== Putative glycine rich protein (A0A147BV67), Ixodes ricinus ==

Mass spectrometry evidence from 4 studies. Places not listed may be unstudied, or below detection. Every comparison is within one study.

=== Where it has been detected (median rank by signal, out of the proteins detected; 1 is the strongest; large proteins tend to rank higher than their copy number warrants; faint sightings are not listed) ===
eggs [#42 of 210 (1 study)]
hemocytes [#45 of 220 (1 study)]
midgut [#110 of 610 (2 studies, 61 to 150)]

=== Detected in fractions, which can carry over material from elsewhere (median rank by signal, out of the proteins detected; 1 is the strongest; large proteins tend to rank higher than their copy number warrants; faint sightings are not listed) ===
hemolymph plasma, blood plasma [#45 of 310 (1 study)]